Proteome changes after Psmb7 knockout in unstimulated mouse RAW264.7 macrophages

Unstimulated RAW264.7 mouse macrophages with doxycycline-inducible Cas9 expressed a guide RNA against Psmb7 or a control guide against the ROSA26 locus. Psmb7 encodes the beta-2 catalytic subunit of the 20S proteasome, which degrades most ubiquitinated short-lived proteins. The knockout was induced in a cell population shortly before harvest, so some proteasome activity likely remains.

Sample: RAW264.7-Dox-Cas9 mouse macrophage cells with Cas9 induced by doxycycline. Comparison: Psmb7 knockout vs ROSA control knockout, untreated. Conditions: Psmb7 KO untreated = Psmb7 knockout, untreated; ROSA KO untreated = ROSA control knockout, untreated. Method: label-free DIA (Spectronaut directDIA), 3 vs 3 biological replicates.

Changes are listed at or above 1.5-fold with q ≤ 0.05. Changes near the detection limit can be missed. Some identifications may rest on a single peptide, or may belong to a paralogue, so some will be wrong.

Of 5992 proteins compared, 113 were higher and 41 lower in “Psmb7 KO untreated” than in “ROSA KO untreated”.

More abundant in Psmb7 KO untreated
- Rit1 (GTP-binding protein Rit1) [8.1-fold, 3/3 agree, q=0.004]
- Zfand5 (AN1-type zinc finger protein 5) [7-fold, 3/3 agree, q=0.0006]
- Ier3 (Radiation-inducible immediate-early gene IEX-1) [6.5-fold, 3/3 agree, q=0.008]
- Akirin2 (Akirin-2) [5.8-fold, 3/3 agree, q=0.003]
- Flywch1 (FLYWCH-type zinc finger-containing protein 1) [5.5-fold, 3/3 agree, q=0.005]
- Sesn2 (Sestrin-2) [5.2-fold, 3/3 agree, q=0.0005]
- Sptan1 (Spectrin alpha chain, non-erythrocytic 1) [5.1-fold, 3/3 agree, q=0.0003]
- Tp53 (Cellular tumor antigen p53) [4.7-fold, 3/3 agree, q=0.02]
- Fam219a (Protein FAM219A) [4.5-fold, 3/3 agree, q=0.02]
- Ddit3 (DNA damage-inducible transcript 3 protein) [4.5-fold, 3/3 agree, q=0.02]
- Nckap5l (Nck-associated protein 5-like) [4.5-fold, 3/3 agree, q=0.01]
- Abhd4 ((Lyso)-N-acylphosphatidylethanolamine lipase) [4-fold, 3/3 agree, q=0.002]
- Ypel5 (Protein yippee-like 5) [3.5-fold, 3/3 agree, q=0.03]
- Ctnnb1 (Catenin beta-1) [3.5-fold, 3/3 agree, q=0.02]
- Ccdc186 (Coiled-coil domain-containing protein 186) [3.4-fold, 3/3 agree, q=0.008]
- Nudt22 (Uridine diphosphate glucose pyrophosphatase NUDT22) [3.3-fold, 3/3 agree, q=0.0003]
- Mustn1 (Musculoskeletal embryonic nuclear protein 1) [3.2-fold, 3/3 agree, q=0.03]
- Mocs2 (Molybdopterin synthase catalytic subunit) [3.2-fold, 3/3 agree, q=0.004]
- Plekho1 (Pleckstrin homology domain-containing family O member 1) [3.1-fold, 3/3 agree, q=0.004]
- Trim44 (Tripartite motif-containing protein 44) [3-fold, 3/3 agree, q=0.02]
- Plin2 (Perilipin-2) [3-fold, 3/3 agree, q=0.009]
- Pdcd4 (Programmed cell death protein 4) [2.9-fold, 3/3 agree, q=0.02]
- Gprc5a (Retinoic acid-induced protein 3) [2.9-fold, 3/3 agree, q=0.04]
- Eapp (E2F-associated phosphoprotein) [2.7-fold, 3/3 agree, q=0.02]
- Sgsm3 (Small G protein signaling modulator 3) [2.7-fold, 3/3 agree, q=0.004]
- Surf6 (Surfeit locus protein 6) [2.6-fold, 3/3 agree, q=0.004]
- Pja2 (E3 ubiquitin-protein ligase Praja-2) [2.6-fold, 3/3 agree, q=0.01]
- Btbd10 (BTB/POZ domain-containing protein 10) [2.5-fold, 3/3 agree, q=0.005]
- Rbm45 (RNA-binding protein 45) [2.5-fold, 3/3 agree, q=0.008]
- Zwint (Outer kinetochore KNL1 complex subunit ZWINT) [2.4-fold, 3/3 agree, q=0.0003]
- Impact (Protein IMPACT) [2.3-fold, 3/3 agree, q=0.002]
- Ifrd1 (Interferon-related developmental regulator 1) [2.3-fold, 3/3 agree, q=0.0003]
- Trafd1 (TRAF-type zinc finger domain-containing protein 1) [2.2-fold, 3/3 agree, q=0.004]
- Fosl1 (Fos-related antigen 1) [2.2-fold, 3/3 agree, q=0.02]
- Ubr3 (E3 ubiquitin-protein ligase UBR3) [2.2-fold, 3/3 agree, q=0.02]
- Cdkn1b (Cyclin-dependent kinase inhibitor 1B) [2.2-fold, 3/3 agree, q=0.004]
- Ggnbp2 (Gametogenetin-binding protein 2) [2.2-fold, 3/3 agree, q=0.004]
- Eola1 (Protein EOLA1) [2.2-fold, 3/3 agree, q=0.04]
- Cass4 (Cas scaffolding protein family member 4) [2.1-fold, 3/3 agree, q=0.008]
- Rnf135 (E3 ubiquitin-protein ligase RNF135) [2.1-fold, 3/3 agree, q=0.03]
- Rilpl2 (RILP-like protein 2) [2.1-fold, 3/3 agree, q=0.04]
- Zfand6 (AN1-type zinc finger protein 6) [2.1-fold, 3/3 agree, q=0.003]
- Rnf181 (E3 ubiquitin-protein ligase RNF181) [2.1-fold, 3/3 agree, q=0.01]
- Cdkn1a (Cyclin-dependent kinase inhibitor 1) [2.1-fold, 3/3 agree, q=0.02]
- Bag3 (BAG family molecular chaperone regulator 3) [2.1-fold, 3/3 agree, q=0.005]
- Flot1 (Flotillin-1) [2.1-fold, 3/3 agree, q=0.02]
- Lpin3 (Phosphatidate phosphatase LPIN3) [2.1-fold, 3/3 agree, q=0.03]
- Vps13b (Intermembrane lipid transfer protein VPS13B) [2-fold, 3/3 agree, q=0.04]
- Ptp4a1 (Protein tyrosine phosphatase type IVA 1) [2-fold, 3/3 agree, q=0.01]
- Mgst2 (Microsomal glutathione S-transferase 2) [2-fold, 3/3 agree, q=0.004]
- Cox17 (Cytochrome c oxidase copper chaperone) [2-fold, 3/3 agree, q=0.04]
- Casp1 (Caspase-1) [2-fold, 3/3 agree, q=0.002]
- Gm29554 (Predicted gene 29554) [2-fold, 3/3 agree, q=0.01]
- Mgmt (Methylated-DNA--protein-cysteine methyltransferase) [2-fold, 3/3 agree, q=0.02]
- Xdh (Xanthine dehydrogenase/oxidase) [2-fold, 3/3 agree, q=0.01]
- Fosl2 (Fos-related antigen 2) [2-fold, 3/3 agree, q=0.05]
- Otud5 (OTU domain-containing protein 5) [1.9-fold, 3/3 agree, q=0.003]
- Snx10 (Sorting nexin-10) [1.9-fold, 3/3 agree, q=0.02]
- Dapp1 (Dual adapter for phosphotyrosine and 3-phosphotyrosine and 3-phosphoinositide) [1.9-fold, 3/3 agree, q=0.02]
- Mlkl (Mixed lineage kinase domain-like protein) [1.9-fold, 3/3 agree, q=0.003]
- Prepl (Prolyl endopeptidase-like) [1.9-fold, 3/3 agree, q=0.006]
- Aff1 (AF4/FMR2 family member 1) [1.9-fold, 3/3 agree, q=0.03]
- Pomp (Proteasome maturation protein) [1.8-fold, 3/3 agree, q=0.002]
- Atf3 (Cyclic AMP-dependent transcription factor ATF-3) [1.8-fold, 3/3 agree, q=0.04]
- Taf1b (TATA box-binding protein-associated factor RNA polymerase I subunit B) [1.8-fold, 3/3 agree, q=0.04]
- Ctnna1 (Catenin alpha-1) [1.8-fold, 3/3 agree, q=0.005]
- Ak1 (Adenylate kinase isoenzyme 1) [1.8-fold, 3/3 agree, q=0.01]
- Ppp1r12b (Protein phosphatase 1 regulatory subunit 12B) [1.8-fold, 3/3 agree, q=0.008]
- Snx15 (Sorting nexin-15) [1.7-fold, 3/3 agree, q=0.006]
- Taf7 (Transcription initiation factor TFIID subunit 7) [1.7-fold, 3/3 agree, q=0.02]
- Serpinb9b (R86) [1.7-fold, 3/3 agree, q=0.01]
- Tnks (Poly [ADP-ribose] polymerase tankyrase-1) [1.7-fold, 3/3 agree, q=0.01]
- Atp6v1h (V-type proton ATPase subunit H) [1.7-fold, 3/3 agree, q=0.003]
- Q3TEI4 (Uncharacterized protein C15orf39 homolog) [1.7-fold, 3/3 agree, q=0.03]
- Gga2 (ADP-ribosylation factor-binding protein GGA2) [1.7-fold, 3/3 agree, q=0.008]
- E2f3 (Transcription factor E2F3) [1.7-fold, 3/3 agree, q=0.02]
- Lgals8 (Galectin-8) [1.7-fold, 3/3 agree, q=0.003]
- Akap8l (A-kinase anchor protein 8-like) [1.6-fold, 3/3 agree, q=0.05]
- Mapk6 (Mitogen-activated protein kinase 6) [1.6-fold, 3/3 agree, q=0.03]
- Rnf115 (E3 ubiquitin-protein ligase RNF115) [1.6-fold, 3/3 agree, q=0.03]
- Psmb10 (Proteasome subunit beta type-10) [1.6-fold, 3/3 agree, q=0.008]
- Usp19 (Ubiquitin carboxyl-terminal hydrolase 19) [1.6-fold, 3/3 agree, q=0.003]
- Ric8a (Chaperone Ric-8A) [1.6-fold, 3/3 agree, q=0.05]
- Pdcl (Phosducin-like protein) [1.6-fold, 3/3 agree, q=0.03]
- Nme7 (Nucleoside diphosphate kinase homolog 7) [1.6-fold, 3/3 agree, q=0.01]
- Tax1bp1 (Tax1-binding protein 1 homolog) [1.6-fold, 3/3 agree, q=0.02]
- Slu7 (Pre-mRNA-splicing factor SLU7) [1.6-fold, 3/3 agree, q=0.008]
- Dnmbp (Dynamin-binding protein) [1.6-fold, 3/3 agree, q=0.05]
- Hspa1b/Hspa1a (Heat shock 70 kDa protein 1B) [1.6-fold, 3/3 agree, q=0.008]
- Cdk18 (Cyclin-dependent kinase 18) [1.6-fold, 3/3 agree, q=0.02]
- Aamp (Angio-associated migratory protein) [1.6-fold, 3/3 agree, q=0.01]
- Trim26 (Tripartite motif-containing protein 26) [1.6-fold, 3/3 agree, q=0.01]
- Jak1 (Tyrosine-protein kinase JAK1) [1.6-fold, 3/3 agree, q=0.005]
- Cdt1 (DNA replication factor Cdt1) [1.6-fold, 3/3 agree, q=0.03]
- Tnfaip8l2 (Tumor necrosis factor alpha-induced protein 8-like protein 2) [1.6-fold, 3/3 agree, q=0.05]
- Mpp1 (55 kDa erythrocyte membrane protein) [1.6-fold, 3/3 agree, q=0.009]
- Ccnd3 (G1/S-specific cyclin-D3) [1.5-fold, 3/3 agree, q=0.02]
- Ccnd1 (G1/S-specific cyclin-D1) [1.5-fold, 3/3 agree, q=0.03]
- Ptpre (Receptor-type tyrosine-protein phosphatase epsilon) [1.5-fold, 3/3 agree, q=0.03]
- Foxj3 (Forkhead box protein J3) [1.5-fold, 3/3 agree, q=0.05]
- Gstm1 (Glutathione S-transferase Mu 1) [1.5-fold, 3/3 agree, q=0.03]
- Dnajb6 (DnaJ homolog subfamily B member 6) [1.5-fold, 3/3 agree, q=0.01]
- Pstpip1 (Proline-serine-threonine phosphatase-interacting protein 1) [1.5-fold, 3/3 agree, q=0.01]
- Trpc4ap (Short transient receptor potential channel 4-associated protein) [1.5-fold, 3/3 agree, q=0.02]
- Cfap36 (Cilia- and flagella-associated protein 36) [1.5-fold, 3/3 agree, q=0.01]
- Brap (BRCA1-associated protein) [1.5-fold, 3/3 agree, q=0.01]
- Map7d1 (MAP7 domain-containing protein 1) [1.5-fold, 3/3 agree, q=0.01]
- Cep85 (Centrosomal protein of 85 kDa) [1.5-fold, 3/3 agree, q=0.05]
- Anapc16 (Anaphase-promoting complex subunit 16) [1.5-fold, 3/3 agree, q=0.03]
- Hspa4l (Heat shock 70 kDa protein 4L) [1.5-fold, 3/3 agree, q=0.01]
- Fbxw11 (F-box/WD repeat-containing protein 11) [1.5-fold, 3/3 agree, q=0.03]
- Klc4 (Kinesin light chain 4) [1.5-fold, 3/3 agree, q=0.02]
- Znf622 (Cytoplasmic 60S subunit biogenesis factor ZNF622) [1.5-fold, 3/3 agree, q=0.003]

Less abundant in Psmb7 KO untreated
- Fas (Tumor necrosis factor receptor superfamily member 6) [12-fold, 3/3 agree, q=0.004]
- H2-T23 (H-2 class I histocompatibility antigen, D-37 alpha chain) [2.3-fold, 3/3 agree, q=0.02]
- Scd2 (Stearoyl-CoA desaturase 2) [2.3-fold, 3/3 agree, q=0.006]
- Psmb7 (Proteasome subunit beta type-7) [2.1-fold, 3/3 agree, q=0.0005]
- Psmb5 (Proteasome subunit beta type-5) [2-fold, 3/3 agree, q=0.01]
- Evi2b (Protein EVI2B) [2-fold, 3/3 agree, q=0.04]
- Atox1 (Copper transport protein ATOX1) [2-fold, 3/3 agree, q=0.02]
- Sorl1 (Sortilin-related receptor) [1.9-fold, 3/3 agree, q=0.008]
- Emilin2 (EMILIN-2) [1.9-fold, 3/3 agree, q=0.02]
- Tecr (Very-long-chain enoyl-CoA reductase) [1.9-fold, 3/3 agree, q=0.01]
- Plau (Urokinase-type plasminogen activator) [1.9-fold, 3/3 agree, q=0.004]
- Slc38a2 (Sodium-coupled neutral amino acid symporter 2) [1.9-fold, 3/3 agree, q=0.03]
- Raet1a (Retinoic acid early-inducible protein 1-alpha) [1.8-fold, 3/3 agree, q=0.03]
- Tfrc (Transferrin receptor protein 1) [1.8-fold, 3/3 agree, q=0.005]
- Mrpl14 (Large ribosomal subunit protein uL14m) [1.8-fold, 3/3 agree, q=0.04]
- Slc2a3 (Solute carrier family 2, facilitated glucose transporter member 3) [1.8-fold, 3/3 agree, q=0.004]
- Lmcd1 (LIM and cysteine-rich domains protein 1) [1.8-fold, 3/3 agree, q=0.03]
- Psmb3 (Proteasome subunit beta type-3) [1.8-fold, 3/3 agree, q=0.03]
- Spp1 (Osteopontin) [1.7-fold, 3/3 agree, q=0.02]
- Lpl (Lipoprotein lipase) [1.7-fold, 3/3 agree, q=0.005]
- Wdr76 (WD repeat-containing protein 76) [1.7-fold, 3/3 agree, q=0.02]
- Retreg1 (Reticulophagy regulator 1) [1.7-fold, 3/3 agree, q=0.003]
- Il2rg (Cytokine receptor common subunit gamma) [1.7-fold, 3/3 agree, q=0.04]
- P10404 (MLV-related proviral Env polyprotein) [1.7-fold, 3/3 agree, q=0.02]
- Bnip3 (BCL2/adenovirus E1B 19 kDa protein-interacting protein 3) [1.6-fold, 3/3 agree, q=0.007]
- Fam111a (Serine protease FAM111A) [1.6-fold, 3/3 agree, q=0.003]
- Psmb6 (Proteasome subunit beta type-6) [1.6-fold, 3/3 agree, q=0.01]
- Cox7a2l (Cytochrome c oxidase subunit 7A2-like, mitochondrial) [1.6-fold, 3/3 agree, q=0.005]
- Hsd17b7 (3-keto-steroid reductase/17-beta-hydroxysteroid dehydrogenase 7) [1.6-fold, 3/3 agree, q=0.02]
- Adam10 (Disintegrin and metalloproteinase domain-containing protein 10) [1.6-fold, 3/3 agree, q=0.01]
- Alg3 (Dol-P-Man:Man(5)GlcNAc(2)-PP-Dol alpha-1,3-mannosyltransferase) [1.5-fold, 3/3 agree, q=0.03]
- Slc39a14 (Metal cation symporter ZIP14) [1.5-fold, 3/3 agree, q=0.04]
- Bst2 (Bone marrow stromal antigen 2) [1.5-fold, 3/3 agree, q=0.02]
- Rps21 (Small ribosomal subunit protein eS21) [1.5-fold, 3/3 agree, q=0.02]
- Olfm1 (Noelin) [1.5-fold, 3/3 agree, q=0.02]
- Endog (Endonuclease G, mitochondrial) [1.5-fold, 3/3 agree, q=0.02]
- Golm1 (Golgi membrane protein 1) [1.5-fold, 3/3 agree, q=0.006]
- Slc6a6 (Sodium- and chloride-dependent taurine transporter) [1.5-fold, 3/3 agree, q=0.05]
- Lonrf1 (LON peptidase N-terminal domain and RING finger protein 1) [1.5-fold, 3/3 agree, q=0.01]
- Ldlr (Low-density lipoprotein receptor) [1.5-fold, 3/3 agree, q=0.03]
- Cyp51a1 (Lanosterol 14-alpha demethylase) [1.5-fold, 3/3 agree, q=0.004]

Several other 20S beta subunits (Psmb5, Psmb6, Psmb3) fall along with Psmb7, consistent with impaired proteasome assembly. Normally short-lived, proteasome-degraded proteins such as p53, CHOP (Ddit3), sestrin-2 and the proteasome adaptor Zfand5 rise, while the immunoproteasome subunit Psmb10 increases modestly.